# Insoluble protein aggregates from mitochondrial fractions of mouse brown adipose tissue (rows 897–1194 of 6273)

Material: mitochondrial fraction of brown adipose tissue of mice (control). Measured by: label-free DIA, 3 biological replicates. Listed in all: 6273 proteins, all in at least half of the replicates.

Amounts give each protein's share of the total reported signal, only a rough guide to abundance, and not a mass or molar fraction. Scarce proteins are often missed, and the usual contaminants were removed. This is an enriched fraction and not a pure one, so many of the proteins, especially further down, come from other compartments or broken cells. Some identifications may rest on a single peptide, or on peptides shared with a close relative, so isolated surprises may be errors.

897. Smim20, Small integral membrane protein 20 — 0.013%, annotated in: mitochondrion and secreted
898. Snx2, Sorting nexin-2 — 0.013%, annotated in: early endosome membrane and cell projection
899. Slc25a10, Mitochondrial dicarboxylate carrier — 0.013%, annotated in: mitochondrion
900. H3c1, Histone H3.1 — 0.013%, annotated in: nucleus and chromosome
901. Scd1, Acyl-CoA desaturase 1 — 0.013%, annotated in: endoplasmic reticulum and microsome membrane
902. Lnpep, Leucyl-cystinyl aminopeptidase — 0.013%, annotated in: cell membrane and endomembrane system
903. Tuba8, Tubulin alpha-8 chain — 0.013%, annotated in: cytoplasm and cytoskeleton
904. Vps4a, Vacuolar protein sorting-associated protein 4A — 0.013%, annotated in: late endosome membrane and midbody
905. Vps18, Vacuolar protein sorting-associated protein 18 homolog — 0.013%, annotated in: late endosome membrane and lysosome
906. Eef1b, Elongation factor 1-beta — 0.013%
907. Fth1, Ferritin heavy chain — 0.013%, annotated in: cytoplasm and cytoplasmic vesicle
908. Mogs, Mannosyl-oligosaccharide glucosidase — 0.013%, annotated in: endoplasmic reticulum
909. Rpl26, Large ribosomal subunit protein uL24 — 0.013%, annotated in: cytoplasm
910. Srl, Sarcalumenin — 0.013%, annotated in: sarcoplasmic reticulum lumen and sarcoplasmic reticulum membrane
911. Lamtor5, Ragulator complex protein LAMTOR5 — 0.013%, annotated in: lysosome and cytoplasm
912. Casq1, Calsequestrin-1 — 0.013%, annotated in: endoplasmic reticulum and sarcoplasmic reticulum
913. Hdlbp, Vigilin — 0.013%, annotated in: cytoplasm and nucleus
914. Pet100, Protein PET100 homolog, mitochondrial — 0.013%, annotated in: membrane and mitochondrion
915. Eps15l1, Epidermal growth factor receptor substrate 15-like 1 — 0.013%, annotated in: cell membrane and nucleus
916. Prxl2b, Prostamide/prostaglandin F synthase — 0.013%, annotated in: cytoplasm and cytosol
917. Rps10, Small ribosomal subunit protein eS10 — 0.013%, annotated in: cytoplasm and nucleus
918. Nme3, Nucleoside diphosphate kinase 3 — 0.013%, annotated in: mitochondrion and cytoplasm
919. Prx, Periaxin — 0.013%
920. Aspn, Asporin — 0.013%, annotated in: secreted and extracellular space
921. Arpc4, Actin-related protein 2/3 complex subunit 4 — 0.013%, annotated in: cytoplasm and cytoskeleton
922. Sh3glb1, Endophilin-B1 — 0.013%, annotated in: cytoplasm and Golgi
923. Myl12b, Myosin regulatory light chain 12B — 0.013%
924. Mtx3, Metaxin — 0.013%
925. C3, Complement C3 — 0.012%, annotated in: secreted and cell surface
926. Taldo1, Transaldolase — 0.012%, annotated in: nucleus and cytoplasm
927. Ran, GTP-binding nuclear protein Ran — 0.012%, annotated in: nucleus and cytoplasm
928. Tm9sf3, Transmembrane 9 superfamily member 3 — 0.012%, annotated in: membrane
929. Prg2, Bone marrow proteoglycan — 0.012%, annotated in: secreted
930. Dnajc19, Mitochondrial import inner membrane translocase subunit TIM14 — 0.012%, annotated in: mitochondrion
931. Znrd2, Protein ZNRD2 — 0.012%, annotated in: cytoplasm
932. Timm10, Mitochondrial import inner membrane translocase subunit Tim10 — 0.012%, annotated in: mitochondrion
933. Gcdh, Glutaryl-CoA dehydrogenase, mitochondrial — 0.012%, annotated in: mitochondrion
934. Bcs1l, Mitochondrial chaperone BCS1 — 0.012%, annotated in: mitochondrion
935. Tpt1, Translationally-controlled tumor protein — 0.012%, annotated in: cytoplasm
936. Dnm1l, Dynamin-1-like protein — 0.012%, annotated in: cytoplasm and cytosol
937. Eif1, Eukaryotic translation initiation factor 1 — 0.012%, annotated in: cytoplasm
938. Mrpl50, Large ribosomal subunit protein mL50 — 0.012%, annotated in: mitochondrion
939. Cd14, Monocyte differentiation antigen CD14 — 0.012%, annotated in: cell membrane and secreted
940. Rtcb, RNA-splicing ligase RtcB homolog — 0.012%, annotated in: nucleus and cytoplasm
941. Arf1, ADP-ribosylation factor 1 — 0.012%, annotated in: Golgi and synapse
942. Selenbp1, Methanethiol oxidase — 0.012%, annotated in: nucleus and cytoplasm
943. Rtn4ip1, NAD(P)H oxidoreductase RTN4IP1, mitochondrial — 0.012%, annotated in: mitochondrion
944. Capza2, F-actin-capping protein subunit alpha-2 — 0.012%
945. Gys1, Glycogen [starch] synthase, muscle — 0.012%
946. Tamm41, Phosphatidate cytidylyltransferase, mitochondrial — 0.012%, annotated in: mitochondrion
947. Grin3b, Glutamate receptor ionotropic, NMDA 3B — 0.012%, annotated in: cell membrane and postsynaptic cell membrane
948. Tns1, Tensin 1 — 0.012%
949. Cltb, Clathrin light chain B — 0.012%, annotated in: cytoplasmic vesicle membrane and membrane
950. Thy1, Thy-1 membrane glycoprotein — 0.012%, annotated in: cell membrane
951. Dmtn, Dematin — 0.012%, annotated in: cytoplasm and cytosol
952. Xdh, Xanthine dehydrogenase/oxidase — 0.012%, annotated in: cytoplasm and peroxisome
953. Supv3l1, ATP-dependent RNA helicase SUPV3L1, mitochondrial — 0.012%, annotated in: nucleus and mitochondrion
954. Ndufb2, NADH dehydrogenase [ubiquinone] 1 beta subcomplex subunit 2, mitochondrial — 0.012%, annotated in: mitochondrion
955. Fgg, Fibrinogen gamma chain — 0.012%, annotated in: secreted
956. Mrpl40, Large ribosomal subunit protein mL40 — 0.012%, annotated in: mitochondrion
957. Metap2, Methionine aminopeptidase 2 — 0.012%, annotated in: cytoplasm
958. Romo1, Reactive oxygen species modulator 1 — 0.012%, annotated in: mitochondrion
959. Stt3b, Dolichyl-diphosphooligosaccharide--protein glycosyltransferase subunit STT3B — 0.012%, annotated in: endoplasmic reticulum
960. Mrpl21, Large ribosomal subunit protein bL21m — 0.012%, annotated in: mitochondrion
961. Cct6a, T-complex protein 1 subunit zeta — 0.012%, annotated in: cytoplasm
962. Eif2s3x, Eukaryotic translation initiation factor 2 subunit 3, X-linked — 0.012%, annotated in: cytoplasm and cytosol
963. Oxct1, Succinyl-CoA:3-ketoacid coenzyme A transferase 1, mitochondrial — 0.012%, annotated in: mitochondrion
964. Abcb8, Mitochondrial potassium channel ATP-binding subunit — 0.012%, annotated in: mitochondrion
965. Coa5, Cytochrome c oxidase assembly factor 5 — 0.012%
966. Sh2b2, SH2B adapter protein 2 — 0.012%, annotated in: cytoplasm and cell membrane
967. Eif4g2, Eukaryotic translation initiation factor 4 gamma 2 — 0.012%
968. Mrpl45, Large ribosomal subunit protein mL45 — 0.012%, annotated in: mitochondrion
969. Abhd15, Protein ABHD15 — 0.012%, annotated in: secreted
970. Akr7a2, Aflatoxin B1 aldehyde reductase member 2 — 0.012%, annotated in: mitochondrion and Golgi
971. Acsm3, Acyl-coenzyme A synthetase ACSM3, mitochondrial — 0.012%, annotated in: mitochondrion
972. Ldhd, Probable D-lactate dehydrogenase, mitochondrial — 0.012%, annotated in: mitochondrion
973. Mcpt4, Mast cell protease 4 — 0.012%
974. Atp6v1f, V-type proton ATPase subunit F — 0.012%, annotated in: cytoplasmic vesicle and secretory vesicle
975. Pi4ka, Phosphatidylinositol 4-kinase alpha — 0.012%, annotated in: cytoplasm and cell membrane
976. Cox7a2, Cytochrome c oxidase subunit 7A2, mitochondrial — 0.012%, annotated in: mitochondrion
977. Gnai1, Guanine nucleotide-binding protein G(i) subunit alpha-1 — 0.012%, annotated in: nucleus and cytoplasm
978. Pdia4, Protein disulfide-isomerase A4 — 0.012%, annotated in: endoplasmic reticulum and melanosome
979. Mrpl10, Large ribosomal subunit protein uL10m — 0.012%, annotated in: mitochondrion
980. Tpi1, Triosephosphate isomerase — 0.011%, annotated in: cytoplasm
981. H1-3, Histone H1.3 — 0.011%, annotated in: nucleus and chromosome
982. Cpt1a, Carnitine O-palmitoyltransferase 1, liver isoform — 0.011%, annotated in: mitochondrion
983. Ap2a1, AP-2 complex subunit alpha-1 — 0.011%, annotated in: cell membrane and membrane
984. Aldh5a1, Succinate-semialdehyde dehydrogenase, mitochondrial — 0.011%, annotated in: mitochondrion
985. Uggt1, UDP-glucose:glycoprotein glucosyltransferase 1 — 0.011%, annotated in: endoplasmic reticulum
986. Tpm3, Tropomyosin alpha-3 chain — 0.011%
987. Ddhd2, Triacylglycerol hydrolase DDHD2 — 0.011%, annotated in: cytoplasm and cytosol
988. Rsu1, Ras suppressor protein 1 — 0.011%
989. Rab9a, Ras-related protein Rab-9A — 0.011%, annotated in: cell membrane and endoplasmic reticulum
990. L2hgdh, L-2-hydroxyglutarate dehydrogenase, mitochondrial — 0.011%, annotated in: mitochondrion
991. Psmc3, 26S proteasome regulatory subunit 6A — 0.011%, annotated in: cytoplasm and nucleus
992. Ahcyl2, Putative adenosylhomocysteinase 3 — 0.011%, annotated in: cytoplasm and microsome
993. Tf, Serotransferrin — 0.011%, annotated in: secreted
994. Myo5a, Unconventional myosin-Va — 0.011%
995. Bcap31, B-cell receptor-associated protein 31 — 0.011%, annotated in: endoplasmic reticulum
996. Lpcat3, Lysophospholipid acyltransferase 5 — 0.011%, annotated in: endoplasmic reticulum
997. Tmem126b, Complex I assembly factor TMEM126B, mitochondrial — 0.011%, annotated in: mitochondrion
998. Pxmp4, Peroxisomal membrane protein 4 — 0.011%, annotated in: peroxisome
999. Epx, Eosinophil peroxidase — 0.011%, annotated in: cytoplasmic granule
1000. Pef1, Peflin — 0.011%, annotated in: cytoplasm and endoplasmic reticulum
1001. Tmem11, Transmembrane protein 11, mitochondrial — 0.011%, annotated in: mitochondrion
1002. Galnt2, Polypeptide N-acetylgalactosaminyltransferase 2 — 0.011%, annotated in: Golgi and secreted
1003. Stx7, Syntaxin-7 — 0.011%, annotated in: early endosome membrane
1004. Ybx1, Y-box-binding protein 1 — 0.011%, annotated in: cytoplasm and nucleus
1005. Nedd4, E3 ubiquitin-protein ligase NEDD4 — 0.011%, annotated in: cytoplasm and nucleus
1006. Fermt2, Fermitin family homolog 2 — 0.011%, annotated in: cytoplasm and cell cortex
1007. Cfl1, Cofilin-1 — 0.011%, annotated in: nucleus and cytoplasm
1008. Bckdk, Branched-chain alpha-ketoacid dehydrogenase kinase — 0.011%, annotated in: mitochondrion
1009. Gcn1, Stalled ribosome sensor GCN1 — 0.011%, annotated in: cytoplasm
1010. H6pd, GDH/6PGL endoplasmic bifunctional protein — 0.011%, annotated in: endoplasmic reticulum
1011. Cct8, T-complex protein 1 subunit theta — 0.011%, annotated in: cytoplasm and cytoskeleton
1012. Hspa12b, Heat shock 70 kDa protein 12B — 0.011%
1013. Oxsr1, Serine/threonine-protein kinase OSR1 — 0.011%, annotated in: cytoplasm
1014. Tha1, L-threonine aldolase — 0.011%
1015. Ftl1, Ferritin — 0.011%
1016. Pgam1, Phosphoglycerate mutase 1 — 0.011%
1017. Hnrnpu, Heterogeneous nuclear ribonucleoprotein U — 0.011%, annotated in: nucleus and chromosome
1018. Chmp2a, Charged multivesicular body protein 2a — 0.011%, annotated in: late endosome membrane and cytoplasm
1019. Apoe, Apolipoprotein E — 0.011%, annotated in: secreted and extracellular space
1020. Pck1, Phosphoenolpyruvate carboxykinase, cytosolic [GTP] — 0.011%, annotated in: cytoplasm and cytosol
1021. Pals2, Protein PALS2 — 0.011%, annotated in: membrane
1022. Timm10b, Mitochondrial import inner membrane translocase subunit Tim10 B — 0.011%, annotated in: mitochondrion
1023. Tacc1, Transforming acidic coiled-coil-containing protein 1 — 0.011%, annotated in: cytoplasm and nucleus
1024. Map4, Microtubule-associated protein 4 — 0.011%, annotated in: cytoplasm and cytoskeleton
1025. Itga1, Integrin alpha-1 — 0.011%, annotated in: membrane
1026. Rps26, Small ribosomal subunit protein eS26 — 0.011%, annotated in: cytoplasm and cytosol
1027. Rab5a, Ras-related protein Rab-5A — 0.011%, annotated in: cell membrane and early endosome membrane
1028. Atl3, Atlastin-3 — 0.011%, annotated in: endoplasmic reticulum
1029. Ap1b1, AP-1 complex subunit beta-1 — 0.011%, annotated in: cytoplasmic vesicle and clathrin-coated vesicle membrane
1030. Acad10, Acyl-CoA dehydrogenase family member 10 — 0.011%
1031. Vtn, Vitronectin — 0.011%, annotated in: secreted and extracellular space
1032. Cyfip1, Cytoplasmic FMR1-interacting protein 1 — 0.011%, annotated in: cytoplasm and perinuclear region
1033. Cp, Ceruloplasmin — 0.011%
1034. Srp72, Signal recognition particle subunit SRP72 — 0.011%
1035. Dctn1, Dynactin subunit 1 — 0.011%
1036. Ighm, Immunoglobulin heavy constant mu — 0.011%, annotated in: secreted and cell membrane
1037. Comtd1, Catechol O-methyltransferase domain-containing protein 1 — 0.011%, annotated in: membrane
1038. Capn1, Calpain-1 catalytic subunit — 0.011%, annotated in: cytoplasm and cell membrane
1039. Tbl2, Transducin beta-like protein 2 — 0.011%
1040. Sdr39u1, Epimerase family protein SDR39U1 — 0.011%
1041. Mrpl54, Large ribosomal subunit protein mL54 — 0.011%, annotated in: mitochondrion
1042. Scarb2, Lysosome membrane protein 2 — 0.011%, annotated in: lysosome
1043. Bet1, BET1 homolog — 0.011%, annotated in: endoplasmic reticulum and Golgi
1044. Dennd4c, DENN domain-containing protein 4C — 0.011%, annotated in: cytoplasmic vesicle membrane and cell membrane
1045. Hspb1, Heat shock protein beta-1 — 0.011%, annotated in: cytoplasm and nucleus
1046. Actr3, Actin-related protein 3 — 0.011%, annotated in: cytoplasm and cytoskeleton
1047. Serpina1a, Alpha-1-antitrypsin 1-1 — 0.011%, annotated in: secreted
1048. Dync1li1, Cytoplasmic dynein 1 light intermediate chain 1 — 0.011%, annotated in: cytoplasm and chromosome
1049. Lsm12, Protein LSM12 — 0.011%, annotated in: cytoplasm
1050. Itgb1, Integrin beta-1 — 0.011%, annotated in: cell membrane and cell projection
1051. Plin3, Perilipin-3 — 0.011%, annotated in: lipid droplet and endosome membrane
1052. Kif5b, Kinesin-1 heavy chain — 0.011%, annotated in: cytoplasm and cytoskeleton
1053. Rcc2, Protein RCC2 — 0.011%, annotated in: nucleus and nucleolus
1054. Htra2, Serine protease HTRA2, mitochondrial — 0.011%, annotated in: mitochondrion
1055. Epb41l1, Band 4.1-like protein 1 — 0.01%
1056. Asap2, Arf-GAP with SH3 domain, ANK repeat and PH domain-containing protein 2 — 0.01%, annotated in: cytoplasm and Golgi
1057. Naxe, NAD(P)H-hydrate epimerase — 0.01%, annotated in: mitochondrion and secreted
1058. Ruvbl1, RuvB-like 1 — 0.01%, annotated in: nucleus and nucleoplasm
1059. Ntpcr, Cancer-related nucleoside-triphosphatase homolog — 0.01%
1060. Ckmt1, Creatine kinase U-type, mitochondrial — 0.01%, annotated in: mitochondrion
1061. Plbd1, Phospholipase B-like 1 — 0.01%, annotated in: lysosome
1062. Ctnna1, Catenin alpha-1 — 0.01%, annotated in: cytoplasm and cytoskeleton
1063. Capn2, Calpain-2 catalytic subunit — 0.01%, annotated in: cytoplasm and cell membrane
1064. Mfn2, Mitofusin-2 — 0.01%, annotated in: mitochondrion
1065. Tbrg4, FAST kinase domain-containing protein 4 — 0.01%, annotated in: mitochondrion
1066. Gnb1, Guanine nucleotide-binding protein G(I)/G(S)/G(T) subunit beta-1 — 0.01%
1067. Echdc3, Enoyl-CoA hydratase domain-containing protein 3, mitochondrial — 0.01%, annotated in: mitochondrion
1068. Snrpd3, Small nuclear ribonucleoprotein Sm D3 — 0.01%, annotated in: cytoplasm and cytosol
1069. Atp6v1h, V-type proton ATPase subunit H — 0.01%, annotated in: cytoplasmic vesicle and clathrin-coated vesicle membrane
1070. Mlycd, Malonyl-CoA decarboxylase, mitochondrial — 0.01%, annotated in: cytoplasm and mitochondrion
1071. Copb2, Coatomer subunit beta' — 0.01%, annotated in: cytoplasm and cytosol
1072. Anxa4, Annexin A4 — 0.01%, annotated in: zymogen granule membrane
1073. Abhd12, Lysophosphatidylserine lipase ABHD12 — 0.01%, annotated in: endoplasmic reticulum and mitochondrion
1074. Atp6v1d, V-type proton ATPase subunit D — 0.01%, annotated in: membrane and cytoplasmic vesicle
1075. Mcur1, Mitochondrial calcium uniporter regulator 1 — 0.01%, annotated in: mitochondrion
1076. Dcaf8, DDB1- and CUL4-associated factor 8 — 0.01%, annotated in: nucleus and cytoplasm
1077. Mrpl28, Large ribosomal subunit protein bL28m — 0.01%, annotated in: mitochondrion
1078. Snx15, Sorting nexin-15 — 0.01%, annotated in: cytoplasm and membrane
1079. Mpdu1, Mannose-P-dolichol utilization defect 1 protein — 0.01%
1080. Rpl19, Large ribosomal subunit protein eL19 — 0.01%, annotated in: cytoplasm
1081. Mrpl20, Large ribosomal subunit protein bL20m — 0.01%, annotated in: mitochondrion
1082. Sgpl1, Sphingosine-1-phosphate lyase 1 — 0.01%, annotated in: endoplasmic reticulum
1083. Uhrf1bp1, UHRF1 (ICBP90)-binding protein 1 — 0.01%
1084. Pip4p1, Type 1 phosphatidylinositol 4,5-bisphosphate 4-phosphatase — 0.01%, annotated in: late endosome membrane and lysosome
1085. Vma21, Vacuolar ATPase assembly integral membrane protein Vma21 — 0.01%, annotated in: endoplasmic reticulum and cytoplasmic vesicle
1086. Ahsa1, Activator of 90 kDa heat shock protein ATPase homolog 1 — 0.0099%, annotated in: cytoplasm and cytosol
1087. Rpl18a, Large ribosomal subunit protein eL20 — 0.0099%, annotated in: cytoplasm
1088. Nit2, Omega-amidase NIT2 — 0.0099%, annotated in: cytoplasm
1089. Sirt2, NAD-dependent protein deacetylase sirtuin-2 — 0.0099%, annotated in: nucleus and cytoplasm
1090. Mtfr1, Mitochondrial fission regulator 1 — 0.0099%, annotated in: mitochondrion
1091. Pdp2, [Pyruvate dehydrogenase [acetyl-transferring]]-phosphatase 2, mitochondrial — 0.0099%, annotated in: mitochondrion
1092. Abr, Active breakpoint cluster region-related protein — 0.0099%, annotated in: cell projection and dendritic spine
1093. Vars1, Valine--tRNA ligase — 0.0099%
1094. Uqcc2, Ubiquinol-cytochrome c reductase complex assembly factor 2 — 0.0099%, annotated in: mitochondrion
1095. Slc4a4, Electrogenic sodium bicarbonate cotransporter 1 — 0.0099%, annotated in: basolateral cell membrane and cell membrane
1096. Ppp1ca, Serine/threonine-protein phosphatase PP1-alpha catalytic subunit — 0.0099%, annotated in: cytoplasm and nucleus
1097. Ufm1, Ubiquitin-fold modifier 1 — 0.0099%, annotated in: nucleus and cytoplasm
1098. Rab6a, Ras-related protein Rab-6A — 0.0098%
1099. Igf2r, Cation-independent mannose-6-phosphate receptor — 0.0098%, annotated in: Golgi and endosome membrane
1100. Sepsecs, O-phosphoseryl-tRNA(Sec) selenium transferase — 0.0098%, annotated in: cytoplasm
1101. Copg1, Coatomer subunit gamma-1 — 0.0098%, annotated in: cytoplasm and cytosol
1102. Arl11, ADP-ribosylation factor-like protein 11 — 0.0098%
1103. Capzb, F-actin-capping protein subunit beta — 0.0098%, annotated in: cytoplasm and cytoskeleton
1104. Tmed7, Transmembrane p24-trafficking protein 7 — 0.0098%
1105. Spns1, Protein spinster homolog 1 — 0.0097%, annotated in: lysosome
1106. Dhrs1, Dehydrogenase/reductase SDR family member 1 — 0.0097%, annotated in: endoplasmic reticulum
1107. Chpt1, Cholinephosphotransferase 1 — 0.0097%, annotated in: Golgi
1108. Serpinb5, Serpin B5 — 0.0097%, annotated in: secreted and extracellular space
1109. Gm56451, Predicted gene, 56451 — 0.0097%
1110. Apoc3, Apolipoprotein C-III — 0.0097%, annotated in: secreted
1111. Cacybp, Calcyclin-binding protein — 0.0097%, annotated in: nucleus and cytoplasm
1112. Endog, Endonuclease G, mitochondrial — 0.0097%, annotated in: mitochondrion
1113. Cap1, Adenylyl cyclase-associated protein 1 — 0.0097%, annotated in: cell membrane
1114. Mrps28, Small ribosomal subunit protein bS1m — 0.0097%, annotated in: mitochondrion
1115. Adh1, Alcohol dehydrogenase 1 — 0.0096%, annotated in: cytoplasm
1116. Slc25a51, Mitochondrial nicotinamide adenine dinucleotide transporter SLC25A51 — 0.0096%
1117. Rps17, Small ribosomal subunit protein eS17 — 0.0096%, annotated in: cytoplasm and nucleus
1118. Tspan18, Tetraspanin-18 — 0.0096%, annotated in: membrane
1119. Cisd1, CDGSH iron-sulfur domain-containing protein 1 — 0.0096%, annotated in: mitochondrion
1120. Gnb4, Guanine nucleotide-binding protein subunit beta-4 — 0.0096%
1121. Syde1, Rho GTPase-activating protein SYDE1 — 0.0096%
1122. Txnrd2, Thioredoxin-disulfide reductase — 0.0096%
1123. Mybpc2, Myosin-binding protein C, fast-type — 0.0095%
1124. 2610021A01Rik, RIKEN cDNA 2610021A01 gene — 0.0095%
1125. Bin1, Myc box-dependent-interacting protein 1 — 0.0095%
1126. Copb1, Coatomer subunit beta — 0.0095%, annotated in: cytoplasm and Golgi
1127. Eef1a2, Elongation factor 1-alpha 2 — 0.0095%, annotated in: endoplasmic reticulum
1128. Tab1, TGF-beta-activated kinase 1 and MAP3K7-binding protein 1 — 0.0094%, annotated in: cytoplasm and cytosol
1129. Borcs5, BLOC-1-related complex subunit 5 — 0.0094%, annotated in: lysosome
1130. Hnrnpa2b1, Heterogeneous nuclear ribonucleoproteins A2/B1 — 0.0094%, annotated in: nucleus and nucleoplasm
1131. Ldhb, L-lactate dehydrogenase B chain — 0.0094%, annotated in: cytoplasm and mitochondrion
1132. Plgrkt, Plasminogen receptor (KT) — 0.0094%, annotated in: cell membrane
1133. Parva, Alpha-parvin — 0.0094%, annotated in: cell junction and focal adhesion
1134. Psap, Prosaposin — 0.0094%
1135. Trarg1, Trafficking regulator of GLUT4 1 — 0.0094%, annotated in: cell membrane and endomembrane system
1136. Abcb7, Iron-sulfur clusters transporter ABCB7, mitochondrial — 0.0093%, annotated in: mitochondrion
1137. Tnks1bp1, 182 kDa tankyrase-1-binding protein — 0.0093%, annotated in: nucleus and cytoplasm
1138. Sorcs2, VPS10 domain-containing receptor SorCS2 — 0.0093%, annotated in: cell membrane and cell projection
1139. Dpm1, Dolichol-phosphate mannosyltransferase subunit 1 — 0.0093%, annotated in: endoplasmic reticulum
1140. Otop1, Proton channel OTOP1 — 0.0093%, annotated in: cell membrane and cell projection
1141. Parp3, Protein mono-ADP-ribosyltransferase PARP3 — 0.0093%, annotated in: nucleus and chromosome
1142. Ist1, IST1 homolog — 0.0092%, annotated in: cytoplasmic vesicle and cytoplasm
1143. Get3, ATPase GET3 — 0.0092%, annotated in: cytoplasm and endoplasmic reticulum
1144. Mblac2, Acyl-coenzyme A thioesterase MBLAC2 — 0.0092%, annotated in: endoplasmic reticulum and cell membrane
1145. Tbc1d4, TBC1 domain family member 4 — 0.0092%, annotated in: cytoplasm
1146. Usp8, Ubiquitin carboxyl-terminal hydrolase 8 — 0.0092%, annotated in: cytoplasm and nucleus
1147. Mrpl55, Large ribosomal subunit protein mL55 — 0.0092%, annotated in: mitochondrion
1148. Mtor, Serine/threonine-protein kinase mTOR — 0.0092%, annotated in: lysosome and endoplasmic reticulum
1149. Ampd3, AMP deaminase — 0.0092%
1150. Pcm1, Pericentriolar material 1 protein — 0.0092%, annotated in: cytoplasm and cytoskeleton
1151. Sirt3, NAD-dependent protein deacetylase sirtuin-3 — 0.0092%, annotated in: mitochondrion and cytoplasm
1152. Nubpl, Iron-sulfur cluster transfer protein NUBPL — 0.0092%, annotated in: mitochondrion
1153. Pacsin2, Protein kinase C and casein kinase substrate in neurons protein 2 — 0.0092%, annotated in: cytoplasm and cytoskeleton
1154. Gfm2, Ribosome-releasing factor 2, mitochondrial — 0.0092%, annotated in: mitochondrion
1155. Gbe1, 1,4-alpha-glucan-branching enzyme — 0.0091%
1156. Brcc3, Lys-63-specific deubiquitinase BRCC36 — 0.0091%, annotated in: nucleus and cytoplasm
1157. Immp1l, Mitochondrial inner membrane protease subunit 1 — 0.0091%, annotated in: mitochondrion
1158. Tmed2, Transmembrane emp24 domain-containing protein 2 — 0.0091%, annotated in: cytoplasmic vesicle membrane and cytoplasmic vesicle
1159. Dnm2, Dynamin-2 — 0.0091%, annotated in: cytoplasm and cytoskeleton
1160. Eif3g, Eukaryotic translation initiation factor 3 subunit G — 0.0091%, annotated in: cytoplasm and nucleus
1161. Hebp1, Heme-binding protein 1 — 0.0091%, annotated in: cytoplasm
1162. Rabif, Guanine nucleotide exchange factor MSS4 — 0.009%
1163. Usp10, Ubiquitin carboxyl-terminal hydrolase 10 — 0.009%, annotated in: cytoplasm and nucleus
1164. Postn, Periostin — 0.009%, annotated in: Golgi and secreted
1165. Atxn2, Ataxin-2 — 0.009%, annotated in: cytoplasm
1166. Rab2a, Ras-related protein Rab-2A — 0.009%, annotated in: endoplasmic reticulum and melanosome
1167. Snap23, Synaptosomal-associated protein 23 — 0.009%, annotated in: cell membrane and synapse
1168. Rap1b, Ras-related protein Rap-1b — 0.009%, annotated in: cell membrane and cytoplasm
1169. Prdx6, Peroxiredoxin-6 — 0.009%, annotated in: cytoplasm and lysosome
1170. Slc27a2, Long-chain fatty acid transport protein 2 — 0.009%, annotated in: endoplasmic reticulum and peroxisome
1171. Rdh14, Retinol dehydrogenase 14 — 0.009%
1172. Syncrip, Heterogeneous nuclear ribonucleoprotein Q — 0.0089%
1173. Rpusd3, Mitochondrial mRNA pseudouridine synthase Rpusd3 — 0.0089%, annotated in: mitochondrion
1174. Guf1, Translation factor Guf1, mitochondrial — 0.0089%, annotated in: mitochondrion
1175. Gstp1, Glutathione S-transferase P 1 — 0.0089%, annotated in: cytoplasm and mitochondrion
1176. Picalm, Phosphatidylinositol-binding clathrin assembly protein — 0.0089%, annotated in: cell membrane and membrane
1177. Rpl36, Large ribosomal subunit protein eL36 — 0.0089%, annotated in: cytoplasm and cytosol
1178. Ube2d3/Ube2d2, Ubiquitin-conjugating enzyme E2 D3 — 0.0089%, annotated in: cell membrane and endosome membrane
1179. Serpina3n, Serine protease inhibitor A3N — 0.0089%
1180. Isca2, Iron-sulfur cluster assembly 2 homolog, mitochondrial — 0.0089%, annotated in: mitochondrion
1181. Dpysl2, Dihydropyrimidinase-related protein 2 — 0.0089%, annotated in: cytoplasm and cytosol
1182. Cox17, Cytochrome c oxidase copper chaperone — 0.0088%, annotated in: mitochondrion and cytoplasm
1183. Cmpk1, UMP-CMP kinase — 0.0088%, annotated in: nucleus and cytoplasm
1184. Sec24c, Sec24-related gene family, member C (S. cerevisiae) — 0.0088%
1185. Luc7l, Putative RNA-binding protein Luc7-like 1 — 0.0088%
1186. Arl8a, ADP-ribosylation factor-like protein 8A — 0.0088%, annotated in: late endosome membrane and lysosome
1187. Vta1, Vacuolar protein sorting-associated protein VTA1 homolog — 0.0088%, annotated in: cytoplasm and endosome membrane
1188. Vps13a, Intermembrane lipid transfer protein VPS13A — 0.0088%, annotated in: mitochondrion and endoplasmic reticulum
1189. Mtnd4l, NADH-ubiquinone oxidoreductase chain 4L — 0.0088%, annotated in: mitochondrion
1190. Rhoc, Rho-related GTP-binding protein RhoC — 0.0088%, annotated in: cell membrane and cleavage furrow
1191. Fkbp8, Peptidyl-prolyl cis-trans isomerase FKBP8 — 0.0087%, annotated in: mitochondrion
1192. Emc3, ER membrane protein complex subunit 3 — 0.0087%, annotated in: endoplasmic reticulum
1193. Gfer, FAD-linked sulfhydryl oxidase ALR — 0.0087%, annotated in: mitochondrion
1194. Cnpy2, Protein canopy homolog 2 — 0.0087%, annotated in: endoplasmic reticulum